**Protein abundance in human ASC/TERT1 adipose-derived mesenchymal stem cells overexpressing TLR10 (rows 1–465 of 7450)**

ASC/TERT1 cells are telomerase-immortalized adipose-derived mesenchymal stem cells from a female donor. In this line, Toll-like receptor 10 (TLR10) was overexpressed from a stably integrated lentiviral vector, and a single-cell clone was expanded. TLR10 is an unusual member of the TLR family that pairs with TLR1, TLR2 and TLR6 and is thought to dampen, not trigger, inflammatory signalling. The cells were grown in standard growth medium and harvested before any differentiation stimulus.

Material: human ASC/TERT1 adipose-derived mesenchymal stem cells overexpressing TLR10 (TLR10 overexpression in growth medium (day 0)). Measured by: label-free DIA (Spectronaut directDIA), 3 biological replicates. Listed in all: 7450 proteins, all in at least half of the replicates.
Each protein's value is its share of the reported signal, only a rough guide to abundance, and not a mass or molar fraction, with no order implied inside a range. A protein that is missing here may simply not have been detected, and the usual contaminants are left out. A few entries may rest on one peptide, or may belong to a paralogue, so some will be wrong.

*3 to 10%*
Gene	Accession	Protein
ACTG1	P63261	Actin, cytoplasmic 2
VIM	P08670	Vimentin

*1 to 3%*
Gene name	Accession	Description
ANXA2	P07355	Annexin A2
H4C1	P62805	Histone H4
LGALS1	P09382	Galectin-1
PKM	P14618	Pyruvate kinase PKM
TUBA1A	Q71U36	Tubulin alpha-1A chain

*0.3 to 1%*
Symbol	Accession	Name
ALDOA	P04075	Fructose-bisphosphate aldolase A
ANXA1	P04083	Annexin A1
ANXA5	P08758	Annexin A5
CALR	P27797	Calreticulin
CALU	O43852	Calumenin
EEF1A1	P68104	Elongation factor 1-alpha 1
ENO1	P06733	Alpha-enolase
GAPDH	P04406	Glyceraldehyde-3-phosphate dehydrogenase
H1-2	P16403	Histone H1.2
H1-5	P16401	Histone H1.5
H2AC6	Q93077	Histone H2A type 1-C
HSP90AA1	P07900	Heat shock protein HSP 90-alpha
HSP90AB1	P08238	Heat shock protein HSP 90-beta
HSP90B1	P14625	Endoplasmin
HSPB1	P04792	Heat shock protein beta-1
LDHA	P00338	L-lactate dehydrogenase A chain
LMNA	P02545	Prelamin-A/C
MDH2	P40926	Malate dehydrogenase, mitochondrial
MIF	P14174	Macrophage migration inhibitory factor
MT1X	P80297	Metallothionein-1X
PDIA3	P30101	Protein disulfide-isomerase A3
PFN1	P07737	Profilin-1
PGK1	P00558	Phosphoglycerate kinase 1
PPIA	P62937	Peptidyl-prolyl cis-trans isomerase A
PRDX1	Q06830	Peroxiredoxin-1
PRDX6	P30041	Peroxiredoxin-6
TPI1	P60174	Triosephosphate isomerase
TUBB4B	P68371	Tubulin beta-4B chain
TXN	P10599	Thioredoxin
YWHAZ	P63104	14-3-3 protein zeta/delta

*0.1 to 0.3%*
Gene name	Accession	Name
ACTN1	P12814	Alpha-actinin-1
ACTN4	O43707	Alpha-actinin-4
ACTR3	P61158	Actin-related protein 3
AHNAK	Q09666	Neuroblast differentiation-associated protein AHNAK
ANPEP	P15144	Aminopeptidase N
ANXA6	P08133	Annexin A6
ARHGDIA	P52565	Rho GDP-dissociation inhibitor 1
ARPC4	P59998	Actin-related protein 2/3 complex subunit 4
ATP5F1A	P25705	ATP synthase F(1) complex subunit alpha, mitochondrial
ATP5F1B	P06576	ATP synthase F(1) complex subunit beta, mitochondrial
CALD1	Q05682	Caldesmon
CALM1/CALM2/CALM3	P0DP23	Calmodulin-1
CAP1	Q01518	Adenylyl cyclase-associated protein 1
CAPZA2	P47755	F-actin-capping protein subunit alpha-2
CCT3	P49368	T-complex protein 1 subunit gamma
CCT8	P50990	T-complex protein 1 subunit theta
CFL1	P23528	Cofilin-1
CKAP4	Q07065	Cytoskeleton-associated protein 4
CLIC1	O00299	Chloride intracellular channel protein 1
CLTC	Q00610	Clathrin heavy chain 1
CNN3	Q15417	Calponin-3
COL1A1	P02452	Collagen alpha-1(I) chain
COL1A2	P08123	Collagen alpha-2(I) chain
CTSB	P07858	Cathepsin B
DDOST	P39656	Dolichyl-diphosphooligosaccharide--protein glycosyltransferase 48 kDa subunit
DDX5	P17844	Probable ATP-dependent RNA helicase DDX5
EEF1D	P29692	Elongation factor 1-delta
EEF1G	P26641	Elongation factor 1-gamma
EEF2	P13639	Elongation factor 2
EIF4A1	P60842	Eukaryotic initiation factor 4A-I
FASN	P49327	Fatty acid synthase
FKBP10	Q96AY3	Peptidyl-prolyl cis-trans isomerase FKBP10
FLNA	P21333	Filamin-A
FLNB	O75369	Filamin-B
FN1	P02751	Fibronectin
FSCN1	Q16658	Fascin
G6PD	P11413	Glucose-6-phosphate 1-dehydrogenase
GDI2	P50395	Rab GDP dissociation inhibitor beta
GSN	P06396	Gelsolin
GSTO1	P78417	Glutathione S-transferase omega-1
H3C15	Q71DI3	Histone H3.2
HNRNPA1	P09651	Heterogeneous nuclear ribonucleoprotein A1
HNRNPA2B1	P22626	Heterogeneous nuclear ribonucleoproteins A2/B1
HNRNPC	P07910	Heterogeneous nuclear ribonucleoproteins C1/C2
HNRNPK	P61978	Heterogeneous nuclear ribonucleoprotein K
HNRNPU	Q00839	Heterogeneous nuclear ribonucleoprotein U
HSPA1A/HSPA1B	P0DMV8	Heat shock 70 kDa protein 1A
HSPA5	P11021	Endoplasmic reticulum chaperone BiP
HSPA8	P11142	Heat shock cognate 71 kDa protein
HSPA9	P38646	Stress-70 protein, mitochondrial
HSPD1	P10809	60 kDa heat shock protein, mitochondrial
HSPE1	P61604	10 kDa heat shock protein, mitochondrial
LASP1	Q14847	LIM and SH3 domain protein 1
LDHB	P07195	L-lactate dehydrogenase B chain
MAP4	P27816	Microtubule-associated protein 4
MSN	P26038	Moesin
MYH9	P35579	Myosin-9
MYL6	P60660	Myosin light polypeptide 6
NCL	P19338	Nucleolin
NME2	P22392	Nucleoside diphosphate kinase B
P4HA1	P13674	Prolyl 4-hydroxylase subunit alpha-1
P4HB	P07237	Protein disulfide-isomerase
PABPC1	P11940	Polyadenylate-binding protein 1
PCBP2	Q15366	Poly(rC)-binding protein 2
PDIA6	Q15084	Protein disulfide-isomerase A6
PHB2	Q99623	Prohibitin-2
PHGDH	O43175	D-3-phosphoglycerate dehydrogenase
PLEC	Q15149	Plectin
PLS3	P13797	Plastin-3
PPIB	P23284	Peptidyl-prolyl cis-trans isomerase B
PRDX3	P30048	Thioredoxin-dependent peroxide reductase, mitochondrial
PRKCSH	P14314	Glucosidase 2 subunit beta
PSAP	P07602	Prosaposin
PSME1	Q06323	Proteasome activator complex subunit 1
RACK1	P63244	Small ribosomal subunit protein RACK1
RAN	P62826	GTP-binding nuclear protein Ran
RCN1	Q15293	Reticulocalbin-1
RCN3	Q96D15	Reticulocalbin-3
RDX	P35241	Radixin
RNH1	P13489	Ribonuclease inhibitor
RPL12	P30050	Large ribosomal subunit protein uL11
RPL13	P26373	Large ribosomal subunit protein eL13
RPL14	P50914	Large ribosomal subunit protein eL14
RPL15	P61313	Large ribosomal subunit protein eL15
RPL18	Q07020	Large ribosomal subunit protein eL18
RPL22	P35268	Large ribosomal subunit protein eL22
RPL26	P61254	Large ribosomal subunit protein uL24
RPL27A	P46776	Large ribosomal subunit protein uL15
RPL30	P62888	Large ribosomal subunit protein eL30
RPL6	Q02878	Large ribosomal subunit protein eL6
RPL7A	P62424	Large ribosomal subunit protein eL8
RPL8	P62917	Large ribosomal subunit protein uL2
RPLP0	P05388	Large ribosomal subunit protein uL10
RPLP2	P05387	Large ribosomal subunit protein P2
RPN1	P04843	Dolichyl-diphosphooligosaccharide--protein glycosyltransferase subunit 1
RPS16	P62249	Small ribosomal subunit protein uS9
RPS18	P62269	Small ribosomal subunit protein uS13
RPS2	P15880	Small ribosomal subunit protein uS5
RPS25	P62851	Small ribosomal subunit protein eS25
RPS3	P23396	Small ribosomal subunit protein uS3
RPS6	P62753	Small ribosomal subunit protein eS6
RPS8	P62241	Small ribosomal subunit protein eS8
RPSA	P08865	Small ribosomal subunit protein uS2
S100A11	P31949	Protein S100-A11
SERPINH1	P50454	Serpin H1
SH3BGRL3	Q9H299	SH3 domain-binding glutamic acid-rich-like protein 3
STMN1	P16949	Stathmin
TAGLN2	P37802	Transgelin-2
TALDO1	P37837	Transaldolase
TGM2	P21980	Protein-glutamine gamma-glutamyltransferase 2
TLN1	Q9Y490	Talin-1
TMSB4X	P62328	Thymosin beta-4
TPM2	P07951	Tropomyosin beta chain
TPM4	P67936	Tropomyosin alpha-4 chain
TUBB	P07437	Tubulin beta chain
TXNDC5	Q8NBS9	Thioredoxin domain-containing protein 5
UBA52	P62987	Ubiquitin-ribosomal protein eL40 fusion protein
VCL	P18206	Vinculin
VDAC1	P21796	Non-selective voltage-gated ion channel VDAC1
VDAC2	P45880	Non-selective voltage-gated ion channel VDAC2
WDR1	O75083	WD repeat-containing protein 1
YWHAB	P31946	14-3-3 protein beta/alpha
YWHAE	P62258	14-3-3 protein epsilon
YWHAQ	P27348	14-3-3 protein theta

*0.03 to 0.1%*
Gene name	Accession	Description
AARS1	P49588	Alanine--tRNA ligase, cytoplasmic
ACAT1	P24752	Acetyl-CoA acetyltransferase, mitochondrial
ACLY	P53396	ATP-citrate synthase
ACSL1	P33121	Long-chain-fatty-acid--CoA ligase 1
ACTR2	P61160	Actin-related protein 2
ADH5	P11766	Alcohol dehydrogenase class-3
AHCY	P23526	Adenosylhomocysteinase
AK2	P54819	Adenylate kinase 2, mitochondrial
ALDH1A1	P00352	Aldehyde dehydrogenase 1A1
ALDH7A1	P49419	Alpha-aminoadipic semialdehyde dehydrogenase
ALDH9A1	P49189	4-trimethylaminobutyraldehyde dehydrogenase
ALDOC	P09972	Fructose-bisphosphate aldolase C
ANXA11	P50995	Annexin A11
ANXA4	P09525	Annexin A4
AP1B1	Q10567	AP-1 complex subunit beta-1
APMAP	Q9HDC9	Adipocyte plasma membrane-associated protein
ARCN1	P48444	Coatomer subunit delta
ARF1	P84077	ADP-ribosylation factor 1
ARPC1B	O15143	Actin-related protein 2/3 complex subunit 1B
ARPC3	O15145	Actin-related protein 2/3 complex subunit 3
ARPC5	O15511	Actin-related protein 2/3 complex subunit 5
ASPH	Q12797	Aspartyl/asparaginyl beta-hydroxylase
ATIC	P31939	Bifunctional purine biosynthesis protein ATIC
ATP1A1	P05023	Sodium/potassium-transporting ATPase subunit alpha-1
ATP2A2	P16615	Sarcoplasmic/endoplasmic reticulum calcium ATPase 2
ATP5PD	O75947	ATP synthase peripheral stalk subunit d, mitochondrial
CACYBP	Q9HB71	Calcyclin-binding protein
CAPN1	P07384	Calpain-1 catalytic subunit
CAPN2	P17655	Calpain-2 catalytic subunit
CAPNS1	P04632	Calpain small subunit 1
CAPZA1	P52907	F-actin-capping protein subunit alpha-1
CAPZB	P47756	F-actin-capping protein subunit beta
CAST	P20810	Calpastatin
CAV1	Q03135	Caveolin-1
CAVIN1	Q6NZI2	Caveolae-associated protein 1
CBR1	P16152	Carbonyl reductase [NADPH] 1
CCT2	P78371	T-complex protein 1 subunit beta
CCT4	P50991	T-complex protein 1 subunit delta
CCT6A	P40227	T-complex protein 1 subunit zeta
CCT7	Q99832	T-complex protein 1 subunit eta
CD59	P13987	CD59 glycoprotein
CDK19	Q9BWU1	Cyclin-dependent kinase 19
CLIC4	Q9Y696	Chloride intracellular channel protein 4
CNN2	Q99439	Calponin-2
COL2A1	P02458	Collagen alpha-1(II) chain
COL3A1	P02461	Collagen alpha-1(III) chain
COL6A1	P12109	Collagen alpha-1(VI) chain
COL6A2	P12110	Collagen alpha-2(VI) chain
COL6A3	P12111	Collagen alpha-3(VI) chain
COLGALT1	Q8NBJ5	Procollagen galactosyltransferase 1
COPA	P53621	Coatomer subunit alpha
COPB2	P35606	Coatomer subunit beta'
COPG1	Q9Y678	Coatomer subunit gamma-1
CORO1C	Q9ULV4	Coronin-1C
COTL1	Q14019	Coactosin-like protein
COX5B	P10606	Cytochrome c oxidase subunit 5B, mitochondrial
COX7A2	P14406	Cytochrome c oxidase subunit 7A2, mitochondrial
CRTAP	O75718	Cartilage-associated protein
CS	O75390	Citrate synthase, mitochondrial
CSTB	P04080	Cystatin-B
CTHRC1	Q96CG8	Collagen triple helix repeat-containing protein 1
CTSD	P07339	Cathepsin D
CTTN	Q14247	Src substrate cortactin
CYB5R3	P00387	NADH-cytochrome b5 reductase 3
CYCS	P99999	Cytochrome c
DBI	P07108	Acyl-CoA-binding protein
DDX39A	O00148	ATP-dependent RNA helicase DDX39A
DDX39B	Q13838	Spliceosome RNA helicase DDX39B
DECR1	Q16698	2,4-dienoyl-CoA reductase [(3E)-enoyl-CoA-producing], mitochondrial
DLST	P36957	Dihydrolipoyllysine-residue succinyltransferase component of 2-oxoglutarate dehydrogenase complex, mitochondrial
DNAH17	Q9UFH2	Dynein axonemal heavy chain 17
DPYSL2	Q16555	Dihydropyrimidinase-related protein 2
DPYSL3	Q14195	Dihydropyrimidinase-related protein 3
DYNC1H1	Q14204	Cytoplasmic dynein 1 heavy chain 1
DYNC1I2	Q13409	Cytoplasmic dynein 1 intermediate chain 2
DYRK4	Q9NR20	Dual specificity tyrosine-phosphorylation-regulated kinase 4
EEF1B2	P24534	Elongation factor 1-beta
EHD4	Q9H223	EH domain-containing protein 4
EIF2S1	P05198	Eukaryotic translation initiation factor 2 subunit 1
EIF3C	Q99613	Eukaryotic translation initiation factor 3 subunit C
EIF3F	O00303	Eukaryotic translation initiation factor 3 subunit F
EIF4H	Q15056	Eukaryotic translation initiation factor 4H
EIF5A	P63241	Eukaryotic translation initiation factor 5A-1
ENO2	P09104	Gamma-enolase
ERGIC1	Q969X5	Endoplasmic reticulum-Golgi intermediate compartment protein 1
ERH	P84090	Enhancer of rudimentary homolog
ETF1	P62495	Eukaryotic peptide chain release factor subunit 1
ETFA	P13804	Electron transfer flavoprotein subunit alpha, mitochondrial
ETFB	P38117	Electron transfer flavoprotein subunit beta
FABP5	Q01469	Fatty acid-binding protein 5
FKBP1A	P62942	Peptidyl-prolyl cis-trans isomerase FKBP1A
FKBP2	P26885	Peptidyl-prolyl cis-trans isomerase FKBP2
FKBP4	Q02790	Peptidyl-prolyl cis-trans isomerase FKBP4
FKBP5	Q13451	Peptidyl-prolyl cis-trans isomerase FKBP5
FKBP9	O95302	Peptidyl-prolyl cis-trans isomerase FKBP9
FLNC	Q14315	Filamin-C
FUBP1	Q96AE4	Far upstream element-binding protein 1
GANAB	Q14697	Neutral alpha-glucosidase AB
GARS1	P41250	Glycine--tRNA ligase
GBE1	Q04446	1,4-alpha-glucan-branching enzyme
GLO1	Q04760	Lactoylglutathione lyase
GLUD1	P00367	Glutamate dehydrogenase 1, mitochondrial
GNB2	P62879	Guanine nucleotide-binding protein G(I)/G(S)/G(T) subunit beta-2
GOT2	P00505	Aspartate aminotransferase, mitochondrial
GPI	P06744	Glucose-6-phosphate isomerase
GPNMB	Q14956	Transmembrane glycoprotein NMB
GPX1	P07203	Glutathione peroxidase 1
GSR	P00390	Glutathione reductase, mitochondrial
GSTP1	P09211	Glutathione S-transferase P
H1-4	P10412	Histone H1.4
H2BC17/H2BC3/H2BC5/…	P23527	Histone H2B type 1-O
H6PD	O95479	GDH/6PGL endoplasmic bifunctional protein
HADHA	P40939	Trifunctional enzyme subunit alpha, mitochondrial
HADHB	P55084	Trifunctional enzyme subunit beta, mitochondrial
HDGF	P51858	Hepatoma-derived growth factor
HDLBP	Q00341	Vigilin
HEXB	P07686	Beta-hexosaminidase subunit beta
HLA-A	P04439	HLA class I histocompatibility antigen, A alpha chain
HMGA1	P17096	High mobility group protein HMG-I/HMG-Y
HNRNPA3	P51991	Heterogeneous nuclear ribonucleoprotein A3
HNRNPD	Q14103	Heterogeneous nuclear ribonucleoprotein D0
HNRNPH1	P31943	Heterogeneous nuclear ribonucleoprotein H
HNRNPL	P14866	Heterogeneous nuclear ribonucleoprotein L
HNRNPM	P52272	Heterogeneous nuclear ribonucleoprotein M
HNRNPR	O43390	Heterogeneous nuclear ribonucleoprotein R
HSP90AB3P	Q58FF7	Putative heat shock protein HSP 90-beta-3
HSPA4	P34932	Heat shock 70 kDa protein 4
HSPH1	Q92598	Heat shock protein 105 kDa
IARS1	P41252	Isoleucine--tRNA ligase, cytoplasmic
IDH1	O75874	Isocitrate dehydrogenase [NADP] cytoplasmic
IFIT2	P09913	Interferon-induced protein with tetratricopeptide repeats 2
ILF3	Q12906	Interleukin enhancer-binding factor 3
IMPDH2	P12268	Inosine-5'-monophosphate dehydrogenase 2
IPO5	O00410	Importin-5
IQGAP1	P46940	Ras GTPase-activating-like protein IQGAP1
IQGAP3	Q86VI3	Ras GTPase-activating-like protein IQGAP3
ITGB1	P05556	Integrin beta-1
KHDRBS1	Q07666	KH domain-containing, RNA-binding, signal transduction-associated protein 1
KHSRP	Q92945	Far upstream element-binding protein 2
KIF5B	P33176	Kinesin-1 heavy chain
KPNB1	Q14974	Importin subunit beta-1
LAMP1	P11279	Lysosome-associated membrane glycoprotein 1
LGALS3	P17931	Galectin-3
LMAN1	P49257	Protein ERGIC-53
LMAN2	Q12907	Vesicular integral-membrane protein VIP36
LMNB1	P20700	Lamin-B1
LRRC59	Q96AG4	Leucine-rich repeat-containing protein 59
MANF	P55145	Mesencephalic astrocyte-derived neurotrophic factor
MAP1B	P46821	Microtubule-associated protein 1B
MARCKS	P29966	Myristoylated alanine-rich C-kinase substrate
MDH1	P40925	Malate dehydrogenase, cytoplasmic
MME	P08473	Neprilysin
MMP14	P50281	Matrix metalloproteinase-14
MT2A	P02795	Metallothionein-2
MTHFD1	P11586	C-1-tetrahydrofolate synthase, cytoplasmic
MVP	Q14764	Major vault protein
MX1	P20591	Interferon-induced GTP-binding protein Mx1
MYDGF	Q969H8	Myeloid-derived growth factor
MYL12B/MYL12A	O14950	Myosin regulatory light chain 12B
MYL6B	P14649	Myosin light chain 6B
MYL9	P24844	Myosin regulatory light polypeptide 9
MYO1C	O00159	Unconventional myosin-Ic
MYOF	Q9NZM1	Myoferlin
NAV1	Q8NEY1	Neuron navigator 1
NME1	P15531	Nucleoside diphosphate kinase A
NONO	Q15233	Non-POU domain-containing octamer-binding protein
NPM1	P06748	Nucleophosmin
NT5E	P21589	5'-nucleotidase
NUTF2	P61970	Nuclear transport factor 2
OLA1	Q9NTK5	Obg-like ATPase 1
P4HA2	O15460	Prolyl 4-hydroxylase subunit alpha-2
PA2G4	Q9UQ80	Proliferation-associated protein 2G4
PABPC4	Q13310	Polyadenylate-binding protein 4
PAFAH1B2	P68402	Platelet-activating factor acetylhydrolase IB subunit alpha2
PAICS	P22234	Bifunctional phosphoribosylaminoimidazole carboxylase/phosphoribosylaminoimidazole succinocarboxamide synthetase
PALLD	Q8WX93	Palladin
PARK7	Q99497	Parkinson disease protein 7
PCBP1	Q15365	Poly(rC)-binding protein 1
PDCD6IP	Q8WUM4	Programmed cell death 6-interacting protein
PDIA4	P13667	Protein disulfide-isomerase A4
PDLIM1	O00151	PDZ and LIM domain protein 1
PDLIM7	Q9NR12	PDZ and LIM domain protein 7
PEA15	Q15121	Astrocytic phosphoprotein PEA-15
PFKP	Q01813	ATP-dependent 6-phosphofructokinase, platelet type
PFN2	P35080	Profilin-2
PGAM1	P18669	Phosphoglycerate mutase 1
PGD	P52209	6-phosphogluconate dehydrogenase, decarboxylating
PGLS	O95336	6-phosphogluconolactonase
PGM1	P36871	Phosphoglucomutase-1
PGRMC1	O00264	Membrane-associated progesterone receptor component 1
PHB1	P35232	Prohibitin 1
PLIN3	O60664	Perilipin-3
PLOD2	O00469	Procollagen-lysine,2-oxoglutarate 5-dioxygenase 2
PLP2	Q04941	Proteolipid protein 2
PPP1CA	P62136	Serine/threonine-protein phosphatase PP1-alpha catalytic subunit
PPP2R1A	P30153	Serine/threonine-protein phosphatase 2A 65 kDa regulatory subunit A alpha isoform
PRDX4	Q13162	Peroxiredoxin-4
PRDX5	P30044	Peroxiredoxin-5, mitochondrial
PSMA1	P25786	Proteasome subunit alpha type-1
PSMA4	P25789	Proteasome subunit alpha type-4
PSMA5	P28066	Proteasome subunit alpha type-5
PSMA6	P60900	Proteasome subunit alpha type-6
PSMA7	O14818	Proteasome subunit alpha type-7
PSMB6	P28072	Proteasome subunit beta type-6
PSMB7	Q99436	Proteasome subunit beta type-7
PSMC1	P62191	26S proteasome regulatory subunit 4
PSMC2	P35998	26S proteasome regulatory subunit 7
PSMD13	Q9UNM6	26S proteasome non-ATPase regulatory subunit 13
PTGES3	Q15185	Prostaglandin E synthase 3
PTMS	P20962	Parathymosin
PYGM	P11217	Glycogen phosphorylase, muscle form
RAB11B	Q15907	Ras-related protein Rab-11B
RAB5B	P61020	Ras-related protein Rab-5B
RAB7A	P51149	Ras-related protein Rab-7a
RANBP1	P43487	Ran-specific GTPase-activating protein
RAP1B	P61224	Ras-related protein Rap-1b
RBMX	P38159	RNA-binding motif protein, X chromosome
RHOC	P08134	Rho-related GTP-binding protein RhoC
RPL10	P27635	Large ribosomal subunit protein uL16
RPL10A	P62906	Large ribosomal subunit protein uL1
RPL11	P62913	Large ribosomal subunit protein uL5
RPL17	P18621	Large ribosomal subunit protein uL22
RPL18A	Q02543	Large ribosomal subunit protein eL20
RPL23	P62829	Large ribosomal subunit protein uL14
RPL28	P46779	Large ribosomal subunit protein eL28
RPL3	P39023	Large ribosomal subunit protein uL3
RPL32	P62910	Large ribosomal subunit protein eL32
RPL34	P49207	Large ribosomal subunit protein eL34
RPL35	P42766	Large ribosomal subunit protein uL29
RPL35A	P18077	Large ribosomal subunit protein eL33
RPL36	Q9Y3U8	Large ribosomal subunit protein eL36
RPL37A	P61513	Large ribosomal subunit protein eL43
RPL4	P36578	Large ribosomal subunit protein uL4
RPL5	P46777	Large ribosomal subunit protein uL18
RPL7	P18124	Large ribosomal subunit protein uL30
RPL9	P32969	Large ribosomal subunit protein uL6
RPN2	P04844	Dolichyl-diphosphooligosaccharide--protein glycosyltransferase subunit 2
RPP38	P78345	Ribonuclease P protein subunit p38
RPS10	P46783	Small ribosomal subunit protein eS10
RPS11	P62280	Small ribosomal subunit protein uS17
RPS12	P25398	Small ribosomal subunit protein eS12
RPS13	P62277	Small ribosomal subunit protein uS15
RPS15A	P62244	Small ribosomal subunit protein uS8
RPS17	P08708	Small ribosomal subunit protein eS17
RPS19	P39019	Small ribosomal subunit protein eS19
RPS20	P60866	Small ribosomal subunit protein uS10
RPS21	P63220	Small ribosomal subunit protein eS21
RPS24	P62847	Small ribosomal subunit protein eS24
RPS27	P42677	Small ribosomal subunit protein eS27
RPS28	P62857	Small ribosomal subunit protein eS28
RPS3A	P61247	Small ribosomal subunit protein eS1
RPS4X	P62701	Small ribosomal subunit protein eS4, X isoform
RPS9	P46781	Small ribosomal subunit protein uS4
RRBP1	Q9P2E9	Ribosome-binding protein 1
RUVBL1	Q9Y265	RuvB-like 1
RUVBL2	Q9Y230	RuvB-like 2
S100A13	Q99584	Protein S100-A13
S100A6	P06703	Protein S100-A6
SEC22B	O75396	Vesicle-trafficking protein SEC22b
SEC23A	Q15436	Protein transport protein Sec23A
SEC31A	O94979	Protein transport protein Sec31A
SEPTIN11	Q9NVA2	Septin-11
SEPTIN2	Q15019	Septin-2
SEPTIN9	Q9UHD8	Septin-9
SET	Q01105	Protein SET
SFPQ	P23246	Splicing factor, proline- and glutamine-rich
SHMT2	P34897	Serine hydroxymethyltransferase, mitochondrial
SLC25A24	Q6NUK1	Mitochondrial adenyl nucleotide antiporter SLC25A24
SLC25A3	Q00325	Solute carrier family 25 member 3
SLC25A6	P12236	ADP/ATP translocase 3
SND1	Q7KZF4	Staphylococcal nuclease domain-containing protein 1
SNRPD2	P62316	Small nuclear ribonucleoprotein Sm D2
SOD2	P04179	Superoxide dismutase [Mn], mitochondrial
SRM	P19623	Spermidine synthase
SRP9	P49458	Signal recognition particle 9 kDa protein
SRSF3	P84103	Serine/arginine-rich splicing factor 3
SSB	P05455	Lupus La protein
SSBP1	Q04837	Single-stranded DNA-binding protein, mitochondrial
STIP1	P31948	Stress-induced-phosphoprotein 1
SUB1	P53999	Activated RNA polymerase II transcriptional coactivator p15
SYNCRIP	O60506	Heterogeneous nuclear ribonucleoprotein Q
TBCA	O75347	Tubulin-specific chaperone A
TCP1	P17987	T-complex protein 1 subunit alpha
TKT	P29401	Transketolase
TMED10	P49755	Transmembrane emp24 domain-containing protein 10
TMED9	Q9BVK6	Transmembrane emp24 domain-containing protein 9
TMEM109	Q9BVC6	Voltage-gated monoatomic cation channel TMEM109
TMSB10	P63313	Thymosin beta-10
TPD52L2	O43399	Tumor protein D54
TPM3	P06753	Tropomyosin alpha-3 chain
TUBB6	Q9BUF5	Tubulin beta-6 chain
TUFM	P49411	Elongation factor Tu, mitochondrial
UBA1	P22314	Ubiquitin-like modifier-activating enzyme 1
UBE2N	P61088	Ubiquitin-conjugating enzyme E2 N
UBE2V1	Q13404	Ubiquitin-conjugating enzyme E2 variant 1
UGDH	O60701	UDP-glucose 6-dehydrogenase
UGP2	Q16851	UTP--glucose-1-phosphate uridylyltransferase
USO1	O60763	General vesicular transport factor p115
VAT1	Q99536	Synaptic vesicle membrane protein VAT-1 homolog
VCP	P55072	Transitional endoplasmic reticulum ATPase
XRCC5	P13010	X-ray repair cross-complementing protein 5
XRCC6	P12956	X-ray repair cross-complementing protein 6
YARS1	P54577	Tyrosine--tRNA ligase, cytoplasmic
YWHAG	P61981	14-3-3 protein gamma

Actin, vimentin, tubulin, histone H4 and glycolytic enzymes lead the list, with other histones, ER chaperones and annexins A1, A2 and A5 close behind. This is a typical profile for cultured mesenchymal stromal cells.